## C4B63_42g100 Putative calcium-binding protein in Trypanosoma cruzi [A0A2V2V607]

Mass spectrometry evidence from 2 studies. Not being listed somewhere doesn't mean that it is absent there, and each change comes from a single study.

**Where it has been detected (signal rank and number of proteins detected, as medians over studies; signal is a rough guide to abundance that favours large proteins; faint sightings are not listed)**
  trypomastigotes; rank 750 of 2300 (1 study)
  cultured cells (Trypanosoma cruzi with Rattus norvegicus); rank 1700 of 3100 (1 study)
  cultured cells; rank 2000 of 3200 (1 study)

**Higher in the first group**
  metacyclic trypomastigotes vs epimastigotes — Trypanosoma cruzi Sylvio X10 metacyclic trypomastigotes purified from culture vs Trypanosoma cruzi Sylvio X10 epimastigotes from axenic culture — 3.2x (n=4)
  cell-derived trypomastigotes vs epimastigotes — Trypanosoma cruzi Sylvio X10 cell culture-derived trypomastigotes from infected H9-C2 cardiomyocyte cultures vs Trypanosoma cruzi Sylvio X10 epimastigotes from axenic culture — 2.9x (n=4)